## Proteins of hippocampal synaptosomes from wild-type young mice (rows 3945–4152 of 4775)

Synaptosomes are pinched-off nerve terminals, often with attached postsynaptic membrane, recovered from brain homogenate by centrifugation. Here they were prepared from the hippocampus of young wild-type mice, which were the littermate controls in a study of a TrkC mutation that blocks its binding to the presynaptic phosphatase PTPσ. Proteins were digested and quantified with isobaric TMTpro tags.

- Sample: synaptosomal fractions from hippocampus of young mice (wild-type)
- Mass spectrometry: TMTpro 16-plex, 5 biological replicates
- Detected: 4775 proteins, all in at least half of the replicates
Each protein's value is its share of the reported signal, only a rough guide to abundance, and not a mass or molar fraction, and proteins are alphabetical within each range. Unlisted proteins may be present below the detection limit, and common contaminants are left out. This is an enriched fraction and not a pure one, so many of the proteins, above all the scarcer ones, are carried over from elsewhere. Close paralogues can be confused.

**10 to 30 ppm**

| gene | protein | annotated in |
| --- | --- | --- |
| Aass | Alpha-aminoadipic semialdehyde synthase, mitochondrial | mitochondrion |
| Abca1 | Phospholipid-transporting ATPase ABCA1 | cell membrane and endosome |
| Abca6 | ATP-binding cassette sub-family A member 6 | Golgi |
| Abcg1 | ATP-binding cassette sub-family G member 1 | endoplasmic reticulum and Golgi |
| Acvr1b | Activin receptor type-1B | cell membrane |
| Adam17 | Disintegrin and metalloproteinase domain-containing protein 17 | cell membrane and secreted |
| Adipor1 | Adiponectin receptor protein 1 | cell membrane |
| Adora1 | Adenosine receptor A1 | cell membrane |
| Adra2a | Alpha-2A adrenergic receptor | cell membrane |
| Ahsa2 | Activator of 90 kDa heat shock protein ATPase homolog 2 |  |
| Ankle2 | Ankyrin repeat and LEM domain-containing protein 2 | endoplasmic reticulum |
| Ankrd17 | Ankyrin repeat domain-containing protein 17 | cytoplasm and nucleus |
| Arfip1 | Arfaptin-1 | Golgi |
| Armcx3 | Armadillo repeat-containing X-linked protein 3 | mitochondrion and cytoplasm |
| Arpp21 | cAMP-regulated phosphoprotein 21 | cytoplasm |
| Asic2 | Acid-sensing ion channel 2 | cell membrane |
| Atg4b | Cysteine protease ATG4B | cytoplasm and cytosol |
| Atp11a | Phospholipid-transporting ATPase IH | cell membrane and early endosome |
| B3gat3 | Galactosylgalactosylxylosylprotein 3-beta-glucuronosyltransferase 3 | Golgi |
| B4gat1 | Beta-1,4-glucuronyltransferase 1 | Golgi |
| Bet1 | BET1 homolog | endoplasmic reticulum and Golgi |
| Bltp2 | Bridge-like lipid transfer protein family member 2 | cell membrane and endoplasmic reticulum |
| Bmpr1a | Bone morphogenetic protein receptor type-1A | cell membrane and cell surface |
| Brap | BRCA1-associated protein | cytoplasm |
| Btbd1 | BTB/POZ domain-containing protein 1 | cytoplasm |
| Ca14 | Carbonic anhydrase 14 | membrane |
| Ccdc88c | Protein Daple | cytoplasm and cell junction |
| Ccpg1 | Cell cycle progression protein 1 | cytoplasmic granule membrane |
| Cd109 | CD109 antigen | cell membrane |
| Cd99l2 | CD99 antigen-like protein 2 | cell membrane and cell junction |
| Cdc37l1 | Hsp90 co-chaperone Cdc37-like 1 | cytoplasm |
| Cdh6 | Cadherin-6 | cell membrane |
| Chmp1b2 | Charged multivesicular body protein 1B2 | cytoplasm and cytosol |
| Chsy3 | Chondroitin sulfate synthase 3 | Golgi |
| Cnot3 | CCR4-NOT transcription complex subunit 3 | nucleus and cytoplasm |
| Commd1 | COMM domain-containing protein 1 | nucleus and cytoplasm |
| Commd2 | COMM domain-containing protein 2 | cytoplasm |
| Commd4 | COMM domain-containing protein 4 | cytoplasm and nucleus |
| Cplx1 | Complexin-1 | cytoplasm and cytosol |
| Crebbp | Histone lysine acetyltransferase CREBBP | cytoplasm and nucleus |
| Crip2 | Cysteine-rich protein 2 |  |
| Crlf3 | Cytokine receptor-like factor 3 | cytoplasm |
| Cttnbp2nl | CTTNBP2 N-terminal-like protein | cell projection and lamellipodium |
| Dennd10 | DENN domain-containing protein 10 | late endosome |
| Dipk1b | Divergent protein kinase domain 1B | endoplasmic reticulum |
| Dkk3 | Dickkopf-related protein 3 | secreted |
| Dmwd | Dystrophia myotonica WD repeat-containing protein | cytoplasm and nucleus |
| Dnajb5 | DnaJ homolog subfamily B member 5 |  |
| Dscaml1 | Cell adhesion molecule DSCAML1 | cell membrane and synapse |
| Dvl1 | Segment polarity protein dishevelled homolog DVL-1 | cell membrane and cytoplasm |
| Eif2b1 | Translation initiation factor eIF2B subunit alpha | cytoplasm and cytosol |
| Enpp4 | Bis(5'-adenosyl)-triphosphatase enpp4 | cell membrane |
| Ephb6 | Ephrin type-B receptor 6 | cell membrane and secreted |
| Ercc4 | DNA repair endonuclease XPF | nucleus and chromosome |
| Ergic2 | Endoplasmic reticulum-Golgi intermediate compartment protein 2 | endoplasmic reticulum and Golgi |
| Fars2 | Phenylalanine--tRNA ligase, mitochondrial | mitochondrion |
| Fbxl15 | F-box/LRR-repeat protein 15 | cytoplasm |
| Fbxo22 | F-box only protein 22 | cytoplasm and myofibril |
| Fbxo7 | F-box only protein 7 | cytoplasm and nucleus |
| Fcsk | L-fucose kinase |  |
| Fgf13 | Fibroblast growth factor 13 | cell projection and filopodium |
| Fhit | Bis(5'-adenosyl)-triphosphatase | cytoplasm and nucleus |
| Fth1 | Ferritin heavy chain | cytoplasm and cytoplasmic vesicle |
| Fto | Alpha-ketoglutarate-dependent dioxygenase FTO | nucleus and cytoplasm |
| Get1 | Guided entry of tail-anchored proteins factor 1 | endoplasmic reticulum |
| Gpcpd1 | Glycerophosphocholine phosphodiesterase GPCPD1 | cytoplasm and cytosol |
| Gpt | Alanine aminotransferase 1 | cytoplasm |
| Grik4 | Glutamate receptor ionotropic, kainate 4 | cell membrane and postsynaptic cell membrane |
| Grik5 | Glutamate receptor ionotropic, kainate 5 | cell membrane and postsynaptic cell membrane |
| Gspt2 | Eukaryotic peptide chain release factor GTP-binding subunit ERF3B | cytoplasm |
| Gtf3c4 | General transcription factor 3C polypeptide 4 | nucleus |
| Hck/Yes1/Src/… | Tyrosine-protein kinase HCK | cytoplasmic vesicle and secretory vesicle |
| Hdgfl2 | Hepatoma-derived growth factor-related protein 2 | cytoplasm and nucleus |
| Heph | Hephaestin | basolateral cell membrane |
| Hlcs | Biotin--protein ligase | cytoplasm and mitochondrion |
| Hsd17b7 | 3-keto-steroid reductase/17-beta-hydroxysteroid dehydrogenase 7 | endoplasmic reticulum |
| Idi1 | Isopentenyl-diphosphate Delta-isomerase 1 | peroxisome |
| Igf2r | Cation-independent mannose-6-phosphate receptor | Golgi and endosome membrane |
| Il6st | Interleukin-6 receptor subunit beta | cell membrane |
| Iqgap1 | Ras GTPase-activating-like protein IQGAP1 | cell membrane and nucleus |
| Iscu | Iron-sulfur cluster assembly enzyme ISCU | mitochondrion |
| Kank4 | KN motif and ankyrin repeat domain-containing protein 4 | cytoplasm |
| Kcnh7 | Voltage-gated inwardly rectifying potassium channel KCNH7 | cell membrane |
| Khdrbs1 | KH domain-containing, RNA-binding, signal transduction-associated protein 1 | nucleus and cytoplasm |
| Kndc1 | Kinase non-catalytic C-lobe domain-containing protein 1 | cell projection and dendrite |
| Lamb1 | Laminin subunit beta-1 | secreted and extracellular space |
| Lamc1 | Laminin subunit gamma-1 | secreted and extracellular space |
| Larp6 | La-related protein 6 | cytoplasm and nucleus |
| Limk1 | LIM domain kinase 1 | cytoplasm and nucleus |
| Lpcat2 | Lysophosphatidylcholine acyltransferase 2 | endoplasmic reticulum and Golgi |
| Lpcat4 | Lysophospholipid acyltransferase LPCAT4 | endoplasmic reticulum |
| Lrfn1 | Leucine-rich repeat and fibronectin type III domain-containing protein 1 | membrane and synapse |
| Lrrc75a | Leucine-rich repeat-containing protein 75A |  |
| Lrrfip2 | Leucine-rich repeat flightless-interacting protein 2 |  |
| Lrrtm4 | Leucine-rich repeat transmembrane neuronal protein 4 | cell membrane and postsynaptic cell membrane |
| Lysmd2 | LysM and putative peptidoglycan-binding domain-containing protein 2 |  |
| Man2c1 | Alpha-mannosidase 2C1 | cytoplasm |
| Map7 | Ensconsin | cytoplasm and perinuclear region |
| Mapkapk2 | MAP kinase-activated protein kinase 2 | cytoplasm and nucleus |
| Mecp2 | Methyl-CpG-binding protein 2 | nucleus |
| Metap1 | Methionine aminopeptidase 1 | cytoplasm |
| Mfge8 | Lactadherin | membrane and secreted |
| Mib2 | E3 ubiquitin-protein ligase MIB2 | cytoplasm and endosome |
| Mob2 | MOB kinase activator 2 | nucleus and cytoplasm |
| Mocs3 | Adenylyltransferase and sulfurtransferase MOCS3 | cytoplasm and cytosol |
| Mon1b | Vacuolar fusion protein MON1 homolog B |  |
| Mrpl9 | Large ribosomal subunit protein bL9m | mitochondrion |
| Mrps7 | Small ribosomal subunit protein uS7m | mitochondrion |
| Mul1 | Mitochondrial ubiquitin ligase activator of NFKB 1 | mitochondrion and peroxisome |
| Mvp | Major vault protein | cytoplasm and nucleus |
| Myg1 | MYG1 exonuclease | nucleus and nucleoplasm |
| Myo1c | Unconventional myosin-Ic | cytoplasm and nucleus |
| Nanp | N-acylneuraminate-9-phosphatase |  |
| Napepld | N-acyl-phosphatidylethanolamine-hydrolyzing phospholipase D | Golgi and early endosome membrane |
| Nasp | Nuclear autoantigenic sperm protein | cytoplasm and nucleus |
| Neurl4 | Neuralized-like protein 4 | cytoplasm and cytoskeleton |
| Nhsl1 | NHS-like protein 1 |  |
| Nudt16 | U8 snoRNA-decapping enzyme | nucleus and nucleolus |
| Nup155 | Nuclear pore complex protein Nup155 | nucleus and nuclear pore complex |
| Ogfod3/Ccdc186 | 2-oxoglutarate and iron-dependent oxygenase domain-containing protein 3 | membrane |
| Olfm3 | Noelin-3 | secreted and synapse |
| Osgep | tRNA N6-adenosine threonylcarbamoyltransferase | cytoplasm and nucleus |
| Pank1/Pank2 | Pantothenate kinase 1 | nucleus and nucleolus |
| Parl | Presenilin-associated rhomboid-like protein, mitochondrial | mitochondrion and nucleus |
| Pcdha10 | Protocadherin alpha-10 | cell membrane |
| Pcnx2 | Pecanex-like protein 2 | membrane |
| Pcnx3 | Pecanex-like protein 3 | membrane |
| Pcsk1 | Neuroendocrine convertase 1 | cytoplasmic vesicle and secretory vesicle |
| Pfdn5 | Prefoldin subunit 5 | nucleus |
| Pik3ca | Phosphatidylinositol 4,5-bisphosphate 3-kinase catalytic subunit alpha isoform |  |
| Pik3r2 | Phosphatidylinositol 3-kinase regulatory subunit beta |  |
| Plppr5 | Phospholipid phosphatase-related protein type 5 | cell membrane |
| Ppfibp1 | Liprin-beta-1 | cytoplasm and cell cortex |
| Ppm1k | Protein phosphatase Mn(2+)-dependent 1K | mitochondrion |
| Ppp4c | Serine/threonine-protein phosphatase 4 catalytic subunit | cytoplasm and nucleus |
| Prkcz | Protein kinase C zeta type | cytoplasm and endosome |
| Ptpn13 | Tyrosine-protein phosphatase non-receptor type 13 | cytoplasm and cytoskeleton |
| Ptprr | Receptor-type tyrosine-protein phosphatase R | cell membrane and cytoplasm |
| Pts | 6-pyruvoyl tetrahydrobiopterin synthase |  |
| Rab27a | Ras-related protein Rab-27A | membrane and melanosome |
| Ralgps1 | Ras-specific guanine nucleotide-releasing factor RalGPS1 | cytoplasm and cell membrane |
| Ranbp9 | Ran-binding protein 9 | cytoplasm and cell membrane |
| Rbm3 | RNA-binding protein 3 | nucleus and cytoplasm |
| Rbm4 | RNA-binding protein 4 | nucleus and nucleolus |
| Rell1 | RELT-like protein 1 | cell membrane |
| Reln | Reelin | secreted and extracellular space |
| Retreg2 | Reticulophagy regulator 2 | endoplasmic reticulum |
| Rilpl1 | RILP-like protein 1 | cytoplasm and cytosol |
| Rnf185 | E3 ubiquitin-protein ligase RNF185 | mitochondrion and endoplasmic reticulum |
| Rnf34 | E3 ubiquitin-protein ligase RNF34 | cell membrane and endomembrane system |
| Rpl19 | Large ribosomal subunit protein eL19 | cytoplasm |
| Rpl31 | Large ribosomal subunit protein eL31 | cytoplasm |
| Rpl34 | Large ribosomal subunit protein eL34 | cytoplasm and cytosol |
| Rtkn | Rhotekin |  |
| Saraf | Store-operated calcium entry-associated regulatory factor | endoplasmic reticulum |
| Serpinb1a | Leukocyte elastase inhibitor A | secreted and cytoplasm |
| Setdb1 | Histone-lysine N-methyltransferase SETDB1 | nucleus and chromosome |
| Sez6 | Seizure protein 6 | cell membrane and cell projection |
| Sh3bp1 | SH3 domain-binding protein 1 | cell projection and cell junction |
| Slc10a4 | Sodium/bile acid cotransporter 4 | cell membrane |
| Slc15a2 | Solute carrier family 15 member 2 | apical cell membrane and cytoplasmic vesicle |
| Slc25a19 | Mitochondrial thiamine pyrophosphate carrier | mitochondrion |
| Slirp | SRA stem-loop-interacting RNA-binding protein, mitochondrial | mitochondrion and nucleus |
| Slit3 | Slit homolog 3 protein | secreted |
| Slitrk3 | SLIT and NTRK-like protein 3 | membrane |
| Smpd2 | Sphingomyelin phosphodiesterase 2 | cell membrane |
| Snx14 | Sorting nexin-14 | lysosome and late endosome membrane |
| Snx9 | Sorting nexin-9 | cytoplasmic vesicle membrane and cell membrane |
| Sod3 | Extracellular superoxide dismutase [Cu-Zn] | secreted and extracellular space |
| Sowaha | Ankyrin repeat domain-containing protein SOWAHA |  |
| Spats2l | SPATS2-like protein | cytoplasm and nucleus |
| Spns1 | Protein spinster homolog 1 | lysosome |
| Sptlc2 | Serine palmitoyltransferase 2 | endoplasmic reticulum |
| Stam2 | Signal transducing adapter molecule 2 | cytoplasm and early endosome membrane |
| Stard7 | StAR-related lipid transfer protein 7, mitochondrial | mitochondrion |
| Stat3 | Signal transducer and activator of transcription 3 | cytoplasm and nucleus |
| Stau1 | Double-stranded RNA-binding protein Staufen homolog 1 | cytoplasm and rough endoplasmic reticulum |
| Stk11 | Serine/threonine-protein kinase STK11 | nucleus and cytoplasm |
| Sybu | Syntabulin | Golgi |
| Szt2 | KICSTOR complex protein SZT2 | lysosome and peroxisome |
| Tapt1 | Transmembrane anterior posterior transformation protein 1 | cytoplasm and cytoskeleton |
| Tbr1 | T-box brain protein 1 | nucleus |
| Tcea1 | Transcription elongation factor A protein 1 | nucleus |
| Th | Tyrosine 3-monooxygenase | cytoplasm and perinuclear region |
| Tiam2 | Rho guanine nucleotide exchange factor TIAM2 | cytoplasm and cell projection |
| Tigar | Fructose-2,6-bisphosphatase TIGAR | cytoplasm and nucleus |
| Tmed8 | Protein TMED8 |  |
| Tmem132e | Transmembrane protein 132E | membrane |
| Tmem263 | Transmembrane protein 263 | membrane |
| Tmpo | Lamina-associated polypeptide 2, isoforms beta/delta/epsilon/gamma | nucleus and chromosome |
| Tpmt | Thiopurine S-methyltransferase | cytoplasm |
| Trappc2l | Trafficking protein particle complex subunit 2-like protein | cytoplasm and perinuclear region |
| Trmu | Mitochondrial tRNA-specific 2-thiouridylase 1 | mitochondrion |
| Trpm2 | Transient receptor potential cation channel subfamily M member 2 | cell membrane and perikaryon |
| Ttc17 | Tetratricopeptide repeat protein 17 | cytoplasm and cell membrane |
| Ttpal | Alpha-tocopherol transfer protein-like |  |
| Txndc16 | Thioredoxin domain-containing protein 16 | secreted and endoplasmic reticulum |
| Ubl4a | Ubiquitin-like protein 4A | cytoplasm and cytosol |
| Ubp1 | Upstream-binding protein 1 | nucleus |
| Ulk1 | Serine/threonine-protein kinase ULK1 | cytoplasm and cytosol |
| Usp54 | Ubiquitin carboxyl-terminal hydrolase 54 |  |
| Vgf | Neurosecretory protein VGF | secreted and cytoplasmic vesicle |
| Wdr59 | GATOR2 complex protein WDR59 | lysosome |
| Xpo6 | Exportin-6 | nucleus and cytoplasm |
| Ybx3/Ybx1 | Y-box-binding protein 3 | cytoplasm and nucleus |
| Zdhhc8 | Palmitoyltransferase ZDHHC8 | Golgi and mitochondrion |
| Zfyve19 | Abscission/NoCut checkpoint regulator | cytoplasm and cytoskeleton |
| Zfyve26 | Zinc finger FYVE domain-containing protein 26 | cytoplasm and cytoskeleton |